# DAL82 Protein DAL82 in Saccharomyces cerevisiae

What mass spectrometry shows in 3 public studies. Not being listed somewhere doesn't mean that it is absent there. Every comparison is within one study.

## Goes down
* chromatin fraction of alpha-factor G1-arrested Saccharomyces cerevisiae cells; Zeocin vs untreated, in wild-type cells: 2.2-fold (n=3)

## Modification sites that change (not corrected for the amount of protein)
* S100 phosphorylation (P21705): Saccharomyces cerevisiae wild-type cells grown in synthetic dextrose complete medium; nitrogen starvation vs exponential growth, wild type: 2.1-fold higher (n=6)
* S103 phosphorylation (P21705): Saccharomyces cerevisiae cells grown in synthetic dextrose complete medium; rapamycin for 1 h vs untreated, in npr1 deletion cells: 2.9-fold higher (n=3)
* S108 phosphorylation (P21705): Saccharomyces cerevisiae wild-type cells grown in synthetic dextrose complete medium; nitrogen starvation vs exponential growth, wild type: 1.9-fold lower (n=6)